# IRE1β-TurboID proximity labelling versus cytosolic TurboID in human HMC-1.2 mast cell leukemia cells under tunicamycin

IRE1β (gene ERN2) is the less studied paralogue of the ER stress sensor IRE1α. HMC-1.2 mast cell leukemia cells lacking IRE1α expressed IRE1β with TurboID fused to its cytoplasmic C-terminus, or a cytosolic V5-TurboID control. Both were exposed to the glycosylation inhibitor tunicamycin for 2 h to induce ER stress, then labelled with biotin for 1 h before streptavidin capture.

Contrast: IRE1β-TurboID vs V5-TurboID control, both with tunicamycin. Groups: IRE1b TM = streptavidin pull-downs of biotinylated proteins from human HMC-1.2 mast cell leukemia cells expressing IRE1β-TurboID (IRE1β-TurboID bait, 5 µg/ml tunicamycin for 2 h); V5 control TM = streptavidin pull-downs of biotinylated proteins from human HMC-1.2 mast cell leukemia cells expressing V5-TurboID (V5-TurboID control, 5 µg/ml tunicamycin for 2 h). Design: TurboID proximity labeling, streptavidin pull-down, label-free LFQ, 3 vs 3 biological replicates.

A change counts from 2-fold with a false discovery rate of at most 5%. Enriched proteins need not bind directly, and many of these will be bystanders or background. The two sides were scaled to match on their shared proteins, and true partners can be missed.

Of 558 proteins tested, 107 were enriched.

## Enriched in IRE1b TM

| Symbol | Protein name | Fold | Replicates agreeing |
| --- | --- | --- | --- |
| RUVBL1 | RuvB-like 1 | 190x | 3/3 |
| AIP | AH receptor-interacting protein | 120x | 3/3 |
| RUVBL2 | RuvB-like 2 | 64x | 3/3 |
| CACYBP | Calcyclin-binding protein | 26x | 3/3 |
| CDC37 | Hsp90 co-chaperone Cdc37 | 23x | 3/3 |
| LRRC59 | Leucine-rich repeat-containing protein 59 | 21x | 3/3 |
| ACSL3 | Fatty acid CoA ligase Acsl3 | 20x | 3/3 |
| PPID | Peptidyl-prolyl cis-trans isomerase D | 18x | 3/3 |
| NUDCD2 | NudC domain-containing protein 2 | 18x | 3/3 |
| TOR1AIP1 | Torsin-1A-interacting protein 1 | 18x | 3/3 |
| TMEM214 | Transmembrane protein 214 | 15x | 3/3 |
| USP19 | Ubiquitin carboxyl-terminal hydrolase 19 | 15x | 3/3 |
| SUGT1 | Protein SGT1 homolog | 13x | 3/3 |
| TMEM209 | Transmembrane protein 209 | 13x | 3/3 |
| DNAJC7 | DnaJ homolog subfamily C member 7 | 13x | 3/3 |
| UNC45A | Protein unc-45 homolog A | 11x | 3/3 |
| VAPA | Vesicle-associated membrane protein-associated protein A | 10x | 3/3 |
| NUDC | Nuclear migration protein nudC | 9.8x | 3/3 |
| FKBP8 | Peptidyl-prolyl cis-trans isomerase FKBP8 | 9.7x | 3/3 |
| NDC1 | Nucleoporin NDC1 | 9.4x | 3/3 |
| CDK4 | Cyclin-dependent kinase 4 | 8.7x | 3/3 |
| LEMD3 | Inner nuclear membrane protein Man1 | 8.5x | 3/3 |
| CDKAL1 | Threonylcarbamoyladenosine tRNA methylthiotransferase | 7.7x | 3/3 |
| TEX264 | Testis-expressed protein 264 | 7.2x | 3/3 |
| TTC1 | Tetratricopeptide repeat protein 1 | 7.2x | 3/3 |
| PTPN1 | Tyrosine-protein phosphatase non-receptor type 1 | 7.1x | 3/3 |
| SCFD1 | Sec1 family domain-containing protein 1 | 6.6x | 3/3 |
| CHORDC1 | Cysteine and histidine-rich domain-containing protein 1 | 6.1x | 3/3 |
| TTC9C | Tetratricopeptide repeat protein 9C | 5.8x | 3/3 |
| RINT1 | RAD50-interacting protein 1 | 5.7x | 3/3 |
| ACSL5 | Long-chain-fatty-acid--CoA ligase 5 | 5.7x | 3/3 |
| ST13/ST13P4/ST13P5 | Hsc70-interacting protein | 5.5x | 3/3 |
| SEC22B | Vesicle-trafficking protein SEC22b | 5.4x | 3/3 |
| EMD | Emerin | 5.4x | 3/3 |
| RTN4 | Reticulon-4 | 5.4x | 3/3 |
| STIP1 | Stress-induced-phosphoprotein 1 | 5.4x | 3/3 |
| SYNE3 | Nesprin-3 | 5.3x | 3/3 |
| SRPRA | Signal recognition particle receptor subunit alpha | 5.3x | 3/3 |
| LSG1 | Large subunit GTPase 1 homolog | 5.1x | 3/3 |
| HSP90AB2P | Putative heat shock protein HSP 90-beta 2 | 4.9x | 3/3 |
| SNX6 | Sorting nexin-6 | 4.9x | 3/3 |
| AUP1 | Lipid droplet-regulating VLDL assembly factor AUP1 | 4.8x | 3/3 |
| CCT3 | T-complex protein 1 subunit gamma | 4.5x | 3/3 |
| SRPRB | Signal recognition particle receptor subunit beta | 4.5x | 3/3 |
| SNX5 | Sorting nexin-5 | 4.5x | 3/3 |
| VAPB | Vesicle-associated membrane protein-associated protein B/C | 4.5x | 3/3 |
| UBXN4 | UBX domain-containing protein 4 | 4.4x | 3/3 |
| TMPO | Lamina-associated polypeptide 2, isoforms beta/gamma | 4.4x | 3/3 |
| TMX1 | Thioredoxin-related transmembrane protein 1 | 4.4x | 2/2 |
| ESYT2 | Extended synaptotagmin-2 | 4.4x | 3/3 |
| TACC1 | Transforming acidic coiled-coil-containing protein 1 | 4.3x | 3/3 |
| RPAP3 | RNA polymerase II-associated protein 3 | 4.2x | 3/3 |
| C2CD2L | Phospholipid transfer protein C2CD2L | 4.2x | 3/3 |
| IRAG2 | Inositol 1,4,5-triphosphate receptor associated 2 | 4.1x | 3/3 |
| USE1 | Vesicle transport protein USE1 | 3.9x | 3/3 |
| PIH1D1 | PIH1 domain-containing protein 1 | 3.9x | 3/3 |
| ANKLE2 | Ankyrin repeat and LEM domain-containing protein 2 | 3.8x | 2/2 |
| COPE | Coatomer subunit epsilon | 3.8x | 3/3 |
| TMED8 | Protein TMED8 | 3.8x | 3/3 |
| OSBPL8 | Oxysterol-binding protein-related protein 8 | 3.8x | 3/3 |
| RAB3GAP2 | Rab3 GTPase-activating protein non-catalytic subunit | 3.7x | 3/3 |
| MBOAT7 | Membrane-bound acylglycerophosphatidylinositol O-acyltransferase MBOAT7 | 3.7x | 3/3 |
| HSPE1 | 10 kDa heat shock protein, mitochondrial | 3.7x | 3/3 |
| HSP90AB1 | Heat shock protein HSP 90-beta | 3.6x | 3/3 |
| STX5 | Syntaxin-5 | 3.6x | 3/3 |
| ARHGAP1 | Rho GTPase-activating protein 1 | 3.5x | 3/3 |
| LDHA | L-lactate dehydrogenase A chain | 3.5x | 3/3 |
| CNST | Consortin | 3.4x | 3/3 |
| LNPK | Endoplasmic reticulum junction formation protein lunapark | 3.4x | 3/3 |
| PLCG2 | 1-phosphatidylinositol 4,5-bisphosphate phosphodiesterase gamma-2 | 3.3x | 3/3 |
| RHEX | Regulator of hemoglobinization and erythroid cell expansion protein | 3.3x | 3/3 |
| KIT | Mast/stem cell growth factor receptor Kit | 3.3x | 2/2 |
| PFKL | ATP-dependent 6-phosphofructokinase, liver type | 3.3x | 3/3 |
| PFDN2 | Prefoldin subunit 2 | 3.1x | 3/3 |
| MOSPD2 | Motile sperm domain-containing protein 2 | 3x | 3/3 |
| ATP2A2 | Sarcoplasmic/endoplasmic reticulum calcium ATPase 2 | 3x | 3/3 |
| ENO1 | Alpha-enolase | 3x | 3/3 |
| RAB3GAP1 | Rab3 GTPase-activating protein catalytic subunit | 2.9x | 3/3 |
| BCAP31 | B-cell receptor-associated protein 31 | 2.9x | 3/3 |
| MACO1 | Macoilin | 2.9x | 3/3 |
| RPL10 | Large ribosomal subunit protein uL16 | 2.8x | 3/3 |
| CHMP7 | Charged multivesicular body protein 7 | 2.8x | 3/3 |
| APOBR | Apolipoprotein B receptor | 2.5x | 3/3 |
| ESYT1 | Extended synaptotagmin-1 | 2.5x | 3/3 |
| NBAS | NBAS subunit of NRZ tethering complex | 2.4x | 3/3 |
| SMC2 | Structural maintenance of chromosomes protein 2 | 2.3x | 2/2 |
| COPA | Coatomer subunit alpha | 2.3x | 3/3 |
| SRP54 | Signal recognition particle subunit SRP54 | 2.3x | 3/3 |
| HSPH1 | Heat shock protein 105 kDa | 2.3x | 3/3 |
| PCMT1 | Protein-L-isoaspartate(D-aspartate) O-methyltransferase | 2.2x | 3/3 |
| HSP90AA1 | Heat shock protein HSP 90-alpha | 2.1x | 3/3 |
| TXN | Thioredoxin | 2.1x | 3/3 |
| WDR44 | WD repeat-containing protein 44 | 2.1x | 3/3 |
| CNDP2 | Cytosolic non-specific dipeptidase | 2x | 3/3 |
| HSPA1B/HSPA1A | Heat shock 70 kDa protein 1B | 2x | 3/3 |

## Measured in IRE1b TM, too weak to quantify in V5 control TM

| Symbol | Description | Replicates detected |
| --- | --- | --- |
| ERN2 | Serine/threonine-protein kinase/endoribonuclease IRE2 | 3/3 |
| CISD2 | CDGSH iron-sulfur domain-containing protein 2 | 3/3 |
| SIRT2 | NAD-dependent protein deacetylase sirtuin-2 | 3/3 |
| FKBP4 | Peptidyl-prolyl cis-trans isomerase FKBP4 | 3/3 |
| RAB11B/RAB11A | Ras-related protein Rab-11B | 3/3 |
| FKBP5 | Peptidyl-prolyl cis-trans isomerase FKBP5 | 3/3 |
| ATL3 | Atlastin-3 | 3/3 |
| ANKMY2 | Ankyrin repeat and MYND domain-containing protein 2 | 3/3 |
| UFL1 | E3 UFM1-protein ligase 1 | 3/3 |
| RABL3 | Rab-like protein 3 | 3/3 |
| GLMN | Glomulin | 3/3 |
| NUDCD3 | NudC domain-containing protein 3 | 3/3 |

The strongest enrichment is of the HSP90 kinase-chaperoning machinery: RUVBL1, RUVBL2, AIP, CDC37, CACYBP, SUGT1, NUDCD2, FKBP4, FKBP5 and PPID. This likely reflects folding support for the overexpressed kinase fusion. ER membrane proteins such as LRRC59, ACSL3, TMEM214, TOR1AIP1 and VAPA are also enriched, partly because the control ligase sits in the cytosol.